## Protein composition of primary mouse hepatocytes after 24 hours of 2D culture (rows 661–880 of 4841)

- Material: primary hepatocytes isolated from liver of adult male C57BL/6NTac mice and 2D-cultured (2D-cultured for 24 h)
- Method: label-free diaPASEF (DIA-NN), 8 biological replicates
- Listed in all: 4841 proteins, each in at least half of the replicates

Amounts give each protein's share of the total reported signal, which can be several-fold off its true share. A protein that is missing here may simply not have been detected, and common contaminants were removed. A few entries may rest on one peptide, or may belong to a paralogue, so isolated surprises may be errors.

| Gene | Protein | Share (%) | Found in |
| --- | --- | --- | --- |
| Gphn | Gephyrin | 0.027 | 8/8 |
| Aadac | Arylacetamide deacetylase | 0.027 | 8/8 |
| Ndufaf2 | NADH dehydrogenase [ubiquinone] 1 alpha subcomplex assembly factor 2 | 0.027 | 8/8 |
| Pcyox1 | Prenylcysteine oxidase 1 | 0.027 | 8/8 |
| Tmem30a | Cell cycle control protein 50A | 0.027 | 8/8 |
| Ywhaq | 14-3-3 protein theta | 0.027 | 8/8 |
| Hsd17b4 | Peroxisomal multifunctional enzyme type 2 | 0.027 | 8/8 |
| Acin1 | Apoptotic chromatin condensation inducer in the nucleus | 0.027 | 8/8 |
| Safb/Safb2 | Scaffold attachment factor B1 | 0.027 | 8/8 |
| Tecr | Very-long-chain enoyl-CoA reductase | 0.027 | 8/8 |
| Ndufa12 | NADH dehydrogenase [ubiquinone] 1 alpha subcomplex subunit 12 | 0.027 | 8/8 |
| Rps3a | Small ribosomal subunit protein eS1 | 0.027 | 8/8 |
| Me1 | NADP-dependent malic enzyme | 0.027 | 8/8 |
| Sar1b | Small COPII coat GTPase SAR1B | 0.027 | 8/8 |
| Fcgrt | IgG receptor FcRn large subunit p51 | 0.027 | 8/8 |
| Aox3/Aox1 | Aldehyde oxidase 3 | 0.027 | 8/8 |
| G3bp1 | Ras GTPase-activating protein-binding protein 1 | 0.027 | 8/8 |
| Dnaja3 | DnaJ homolog subfamily A member 3, mitochondrial | 0.027 | 8/8 |
| Il17rd | Interleukin-17 receptor D | 0.027 | 8/8 |
| Sh3bgrl | Adapter Sh3bgrl | 0.027 | 8/8 |
| Thrap3 | Thyroid hormone receptor-associated protein 3 | 0.027 | 8/8 |
| Yars1 | Tyrosine--tRNA ligase, cytoplasmic | 0.027 | 8/8 |
| Pgls | 6-phosphogluconolactonase | 0.027 | 8/8 |
| Btf3l4 | Transcription factor BTF3 homolog 4 | 0.027 | 8/8 |
| Timm9 | Mitochondrial import inner membrane translocase subunit Tim9 | 0.027 | 8/8 |
| Pgm1 | Phosphoglucomutase-1 | 0.027 | 8/8 |
| Abcd3 | ATP-binding cassette sub-family D member 3 | 0.026 | 8/8 |
| Scarb1 | Scavenger receptor class B member 1 | 0.026 | 8/8 |
| Mlec | Malectin | 0.026 | 8/8 |
| Mrpl43 | Large ribosomal subunit protein mL43 | 0.026 | 8/8 |
| Fkbp3 | Peptidyl-prolyl cis-trans isomerase FKBP3 | 0.026 | 8/8 |
| Prrc2c | Protein PRRC2C | 0.026 | 8/8 |
| Tln1 | Talin-1 | 0.026 | 8/8 |
| Atp5pb | ATP synthase peripheral stalk subunit b, mitochondrial | 0.026 | 8/8 |
| Ogdh | 2-oxoglutarate dehydrogenase complex component E1 | 0.026 | 8/8 |
| Rbmxl1/Rbmx | RNA binding motif protein, X-linked-like-1 | 0.026 | 8/8 |
| Lgals1 | Galectin-1 | 0.026 | 8/8 |
| Gls2 | Glutaminase liver isoform, mitochondrial | 0.026 | 8/8 |
| Cnn2/Cnn3 | Calponin-2 | 0.026 | 8/8 |
| Cisd2 | CDGSH iron-sulfur domain-containing protein 2 | 0.026 | 8/8 |
| Eif5 | Eukaryotic translation initiation factor 5 | 0.026 | 8/8 |
| Pygl | Glycogen phosphorylase, liver form | 0.026 | 8/8 |
| Cast | Calpastatin | 0.026 | 8/8 |
| Ndufa13 | NADH dehydrogenase [ubiquinone] 1 alpha subcomplex subunit 13 | 0.026 | 8/8 |
| Ctsa | Lysosomal protective protein | 0.026 | 8/8 |
| Q5EBG8 | Uncharacterized protein C1orf50 homolog | 0.026 | 8/8 |
| Trim28 | Transcription intermediary factor 1-beta | 0.026 | 8/8 |
| Gtf2e2 | General transcription factor IIE subunit 2 | 0.026 | 8/8 |
| Sf1 | Splicing factor 1 | 0.026 | 8/8 |
| Vma12 | Vacuolar ATPase assembly protein VMA12 | 0.026 | 6/8 |
| Rpl15 | Large ribosomal subunit protein eL15 | 0.026 | 8/8 |
| Tbcel | Tubulin-specific chaperone cofactor E-like protein | 0.026 | 8/8 |
| Ugdh | UDP-glucose 6-dehydrogenase | 0.026 | 8/8 |
| Tomm6 | Mitochondrial import receptor subunit TOM6 homolog | 0.026 | 8/8 |
| Ndufb4 | NADH dehydrogenase [ubiquinone] 1 beta subcomplex subunit 4 | 0.025 | 8/8 |
| Sumo2/Sumo3 | Small ubiquitin-related modifier 2 | 0.025 | 8/8 |
| Amacr | Alpha-methylacyl-CoA racemase | 0.025 | 8/8 |
| Pklr | Pyruvate kinase PKLR | 0.025 | 8/8 |
| Sae1 | SUMO-activating enzyme subunit 1 | 0.025 | 8/8 |
| Tkt | Transketolase | 0.025 | 8/8 |
| Lin7c/Lin7a | Protein lin-7 homolog C | 0.025 | 8/8 |
| Czib | CXXC motif containing zinc binding protein | 0.025 | 8/8 |
| Zbtb7b | Zinc finger and BTB domain-containing protein 7B | 0.025 | 7/8 |
| Hpx | Hemopexin | 0.025 | 8/8 |
| Gstk1 | Glutathione S-transferase kappa 1 | 0.025 | 8/8 |
| Tmem205 | Transmembrane protein 205 | 0.025 | 8/8 |
| Got1 | Aspartate aminotransferase, cytoplasmic | 0.025 | 8/8 |
| Lactb2 | Endoribonuclease LACTB2 | 0.025 | 8/8 |
| Cyp4v2 | Cytochrome P450 4V2 | 0.025 | 8/8 |
| Larp4 | La-related protein 4 | 0.025 | 8/8 |
| Psmc4 | 26S proteasome regulatory subunit 6B | 0.025 | 8/8 |
| Cdv3 | Protein CDV3 | 0.025 | 8/8 |
| Mrps6 | Small ribosomal subunit protein bS6m | 0.025 | 8/8 |
| Rpl23a | Large ribosomal subunit protein uL23 | 0.024 | 8/8 |
| Fahd1 | Oxaloacetate tautomerase FAHD1, mitochondrial | 0.024 | 8/8 |
| Srxn1 | Sulfiredoxin-1 | 0.024 | 8/8 |
| Mia2 | Melanoma inhibitory activity protein 2 | 0.024 | 8/8 |
| Dhfr | Dihydrofolate reductase | 0.024 | 8/8 |
| Aifm1 | Apoptosis-inducing factor 1, mitochondrial | 0.024 | 8/8 |
| FAM120A | Constitutive coactivator of PPAR-gamma-like protein 1 | 0.024 | 8/8 |
| Tcea1 | Transcription elongation factor A protein 1 | 0.024 | 8/8 |
| Esd | S-formylglutathione hydrolase | 0.024 | 8/8 |
| Ctnna1 | Catenin alpha-1 | 0.024 | 8/8 |
| Vim | Vimentin | 0.024 | 8/8 |
| Abracl | Costars family protein ABRACL | 0.024 | 8/8 |
| Mtpn | Myotrophin | 0.024 | 8/8 |
| Pdha1 | Pyruvate dehydrogenase E1 component subunit alpha, somatic form, mitochondrial | 0.024 | 8/8 |
| Rmdn2 | Regulator of microtubule dynamics protein 2 | 0.024 | 8/8 |
| Rbm8a | RNA-binding protein 8A | 0.024 | 8/8 |
| Rab11b | Ras-related protein Rab-11B | 0.024 | 8/8 |
| Farsb | Phenylalanine--tRNA ligase beta subunit | 0.024 | 8/8 |
| Ndufb3 | NADH dehydrogenase [ubiquinone] 1 beta subcomplex subunit 3 | 0.024 | 8/8 |
| Ppm1a | Protein phosphatase 1A | 0.024 | 8/8 |
| Eif2s2 | Eukaryotic translation initiation factor 2 subunit 2 | 0.024 | 8/8 |
| Coq8a | Atypical kinase COQ8A, mitochondrial | 0.024 | 8/8 |
| Ifit3 | Interferon-induced protein with tetratricopeptide repeats 3 | 0.024 | 8/8 |
| Rhoc/Rhoa | Rho-related GTP-binding protein RhoC | 0.024 | 8/8 |
| Rab8a/Rab10/Rab8b/… | Ras-related protein Rab-8A | 0.023 | 8/8 |
| Fdx2 | Ferredoxin-2, mitochondrial | 0.023 | 8/8 |
| Eny2 | Transcription and mRNA export factor ENY2 | 0.023 | 8/8 |
| Msra | Mitochondrial peptide methionine sulfoxide reductase | 0.023 | 8/8 |
| Psmc6 | 26S proteasome regulatory subunit 10B | 0.023 | 8/8 |
| Echdc3 | Enoyl-CoA hydratase domain-containing protein 3, mitochondrial | 0.023 | 8/8 |
| Tf | Serotransferrin | 0.023 | 8/8 |
| Pcyt1a | Choline-phosphate cytidylyltransferase A | 0.023 | 8/8 |
| Hacl1 | 2-hydroxyacyl-CoA lyase 1 | 0.023 | 8/8 |
| Hmox1 | Heme oxygenase 1 | 0.023 | 8/8 |
| Anxa7 | Annexin A7 | 0.023 | 8/8 |
| Adi1 | Acireductone dioxygenase | 0.023 | 8/8 |
| Tmsb10 | Thymosin beta-10 | 0.023 | 8/8 |
| Hnrnpu | Heterogeneous nuclear ribonucleoprotein U | 0.023 | 8/8 |
| Ndufb9 | NADH dehydrogenase [ubiquinone] 1 beta subcomplex subunit 9 | 0.023 | 8/8 |
| Ccdc124 | Coiled-coil domain-containing protein 124 | 0.023 | 8/8 |
| Ppm1b | Protein phosphatase 1B | 0.023 | 8/8 |
| Glrx3 | Glutaredoxin-3 | 0.023 | 8/8 |
| Rab9a | Ras-related protein Rab-9A | 0.023 | 8/8 |
| Arpc4 | Actin-related protein 2/3 complex subunit 4 | 0.023 | 8/8 |
| Gcsh | Glycine cleavage system H protein, mitochondrial | 0.023 | 8/8 |
| Txndc17 | Thioredoxin domain-containing protein 17 | 0.023 | 8/8 |
| Khdrbs1 | KH domain-containing, RNA-binding, signal transduction-associated protein 1 | 0.023 | 8/8 |
| Sqstm1 | Sequestosome-1 | 0.023 | 8/8 |
| Apoa2 | Apolipoprotein A-II | 0.023 | 8/8 |
| Bin1 | Myc box-dependent-interacting protein 1 | 0.023 | 8/8 |
| Sult1d1 | Sulfotransferase 1 family member D1 | 0.023 | 8/8 |
| Atg3 | Ubiquitin-like-conjugating enzyme ATG3 | 0.023 | 8/8 |
| Gadd45gip1 | Large ribosomal subunit protein mL64 | 0.023 | 8/8 |
| Isca2 | Iron-sulfur cluster assembly 2 homolog, mitochondrial | 0.023 | 8/8 |
| Prdx2 | Peroxiredoxin-2 | 0.023 | 8/8 |
| Ostf1 | Osteoclast-stimulating factor 1 | 0.022 | 8/8 |
| Apoc3 | Apolipoprotein C-III | 0.022 | 8/8 |
| Dstn | Destrin | 0.022 | 8/8 |
| Sf3a3 | Splicing factor 3A subunit 3 | 0.022 | 8/8 |
| Nt5c | 5'(3')-deoxyribonucleotidase, cytosolic type | 0.022 | 8/8 |
| Lactb | Serine beta-lactamase-like protein LACTB, mitochondrial | 0.022 | 8/8 |
| Bag3 | BAG family molecular chaperone regulator 3 | 0.022 | 8/8 |
| Rpl9 | Large ribosomal subunit protein uL6 | 0.022 | 8/8 |
| Cox6c | Cytochrome c oxidase subunit 6C | 0.022 | 8/8 |
| Mttp | Microsomal triglyceride transfer protein large subunit | 0.022 | 8/8 |
| Ppif | Peptidyl-prolyl cis-trans isomerase F, mitochondrial | 0.022 | 8/8 |
| Eif4a2/Eif4a1 | Eukaryotic initiation factor 4A-II | 0.022 | 8/8 |
| Mrpl41 | Large ribosomal subunit protein mL41 | 0.022 | 8/8 |
| Mpst | 3-mercaptopyruvate sulfurtransferase | 0.022 | 8/8 |
| Timm44 | Mitochondrial import inner membrane translocase subunit TIM44 | 0.022 | 8/8 |
| Ppp1r7 | Protein phosphatase 1 regulatory subunit 7 | 0.022 | 8/8 |
| Fgb | Fibrinogen beta chain | 0.022 | 8/8 |
| Sri | Sorcin | 0.022 | 8/8 |
| Pla2g12b | Group XIIB secretory phospholipase A2-like protein | 0.022 | 8/8 |
| Zyx | Zyxin | 0.022 | 8/8 |
| Acot13 | Acyl-coenzyme A thioesterase 13 | 0.022 | 8/8 |
| Commd3 | COMM domain-containing protein 3 | 0.022 | 8/8 |
| Slc25a12/Slc25a13 | Electrogenic aspartate/glutamate antiporter SLC25A12, mitochondrial | 0.022 | 8/8 |
| Lonp2 | Lon protease homolog 2, peroxisomal | 0.022 | 8/8 |
| Rps6 | Small ribosomal subunit protein eS6 | 0.022 | 8/8 |
| Tomm70 | Mitochondrial import receptor subunit TOM70 | 0.022 | 8/8 |
| Iah1 | Isoamyl acetate-hydrolyzing esterase 1 homolog | 0.022 | 8/8 |
| Sec63 | Translocation protein SEC63 homolog | 0.022 | 8/8 |
| Mapre1 | Microtubule-associated protein RP/EB family member 1 | 0.021 | 8/8 |
| Stard5 | StAR-related lipid transfer protein 5 | 0.021 | 8/8 |
| Cyp1a2 | Cytochrome P450 1A2 | 0.021 | 8/8 |
| Dpp4 | Dipeptidyl peptidase 4 | 0.021 | 8/8 |
| Aldh1b1 | Aldehyde dehydrogenase X, mitochondrial | 0.021 | 8/8 |
| Ehhadh | Peroxisomal bifunctional enzyme | 0.021 | 8/8 |
| Hibch | 3-hydroxyisobutyryl-CoA hydrolase, mitochondrial | 0.021 | 8/8 |
| Nadk2 | NAD kinase 2, mitochondrial | 0.021 | 8/8 |
| M6pr | Cation-dependent mannose-6-phosphate receptor | 0.021 | 8/8 |
| Cd82 | CD82 antigen | 0.021 | 8/8 |
| Shmt1 | Serine hydroxymethyltransferase, cytosolic | 0.021 | 8/8 |
| Cox17 | Cytochrome c oxidase copper chaperone | 0.021 | 8/8 |
| Sntb1 | Beta-1-syntrophin | 0.021 | 8/8 |
| Dbnl | Drebrin-like protein | 0.021 | 8/8 |
| Clpp | ATP-dependent Clp protease proteolytic subunit, mitochondrial | 0.021 | 8/8 |
| Psmd4 | 26S proteasome non-ATPase regulatory subunit 4 | 0.021 | 8/8 |
| Cd68 | Macrosialin | 0.021 | 8/8 |
| Mrpl17 | Large ribosomal subunit protein bL17m | 0.021 | 8/8 |
| Dynlrb1 | Dynein light chain roadblock-type 1 | 0.021 | 8/8 |
| Stt3a | Dolichyl-diphosphooligosaccharide--protein glycosyltransferase subunit STT3A | 0.021 | 8/8 |
| Tmt1b | Thiol S-methyltransferase TMT1B | 0.021 | 8/8 |
| Tra2b | Transformer-2 protein homolog beta | 0.021 | 8/8 |
| Ociad1 | OCIA domain-containing protein 1 | 0.021 | 8/8 |
| Dad1 | Dolichyl-diphosphooligosaccharide--protein glycosyltransferase subunit DAD1 | 0.02 | 8/8 |
| Mettl26 | Methyltransferase-like 26 | 0.02 | 8/8 |
| Rpl27a | Large ribosomal subunit protein uL15 | 0.02 | 8/8 |
| Lima1 | LIM domain and actin-binding protein 1 | 0.02 | 8/8 |
| Acy1 | Aminoacylase-1 | 0.02 | 8/8 |
| Aldh8a1 | 2-aminomuconic semialdehyde dehydrogenase | 0.02 | 8/8 |
| Ppp2r1a | Serine/threonine-protein phosphatase 2A 65 kDa regulatory subunit A alpha isoform | 0.02 | 8/8 |
| Bid | BH3-interacting domain death agonist | 0.02 | 8/8 |
| Clic4 | Chloride intracellular channel protein 4 | 0.02 | 8/8 |
| Gm2a | Ganglioside GM2 activator | 0.02 | 8/8 |
| Nucb2 | Nucleobindin-2 | 0.02 | 8/8 |
| Cpne3 | Copine-3 | 0.02 | 8/8 |
| Tstd3 | Thiosulfate sulfurtransferase/rhodanese-like domain-containing protein 3 | 0.02 | 8/8 |
| Cd2ap | CD2-associated protein | 0.02 | 8/8 |
| Csnk2b | Casein kinase II subunit beta | 0.02 | 8/8 |
| Gclc | Glutamate--cysteine ligase catalytic subunit | 0.02 | 8/8 |
| Aco1 | Cytoplasmic aconitate hydratase | 0.02 | 8/8 |
| Cstb | Cystatin-B | 0.02 | 8/8 |
| Coasy | Bifunctional coenzyme A synthase | 0.02 | 8/8 |
| Anpep | Aminopeptidase N | 0.02 | 8/8 |
| Pygb/Pygl | Glycogen phosphorylase, brain form | 0.02 | 8/8 |
| Tbc1d5 | TBC1 domain family member 5 | 0.02 | 8/8 |
| Hao1 | 2-Hydroxyacid oxidase 1 | 0.02 | 8/8 |
| Ywhab | 14-3-3 protein beta/alpha | 0.02 | 8/8 |
| Slc38a3 | Sodium-coupled neutral amino acid transporter 3 | 0.02 | 8/8 |
| Arf3/Arf1 | ADP-ribosylation factor 3 | 0.02 | 8/8 |
| Mrps34 | Small ribosomal subunit protein mS34 | 0.02 | 8/8 |
| Pfdn2 | Prefoldin subunit 2 | 0.02 | 8/8 |
| Sgta | Small glutamine-rich tetratricopeptide repeat-containing protein alpha | 0.02 | 8/8 |
| Hspb8 | Heat shock protein beta-8 | 0.02 | 8/8 |
| Rpl13 | Large ribosomal subunit protein eL13 | 0.02 | 8/8 |
| Cyp2c23 | Cytochrome P450 2C44 | 0.02 | 8/8 |
| Ccdc47 | PAT complex subunit CCDC47 | 0.02 | 8/8 |
| Hspa1b | Heat shock 70 kDa protein 1B | 0.02 | 8/8 |
| Aldh5a1 | Succinate-semialdehyde dehydrogenase, mitochondrial | 0.02 | 8/8 |
| Pym1 | Partner of Y14 and mago | 0.02 | 8/8 |
| Mal2 | Protein MAL2 | 0.019 | 8/8 |
| Rpn2 | Dolichyl-diphosphooligosaccharide--protein glycosyltransferase subunit 2 | 0.019 | 8/8 |
| Rab5a | Ras-related protein Rab-5A | 0.019 | 8/8 |
| Snap23 | Synaptosomal-associated protein 23 | 0.019 | 8/8 |
| Dhrs1 | Dehydrogenase/reductase SDR family member 1 | 0.019 | 8/8 |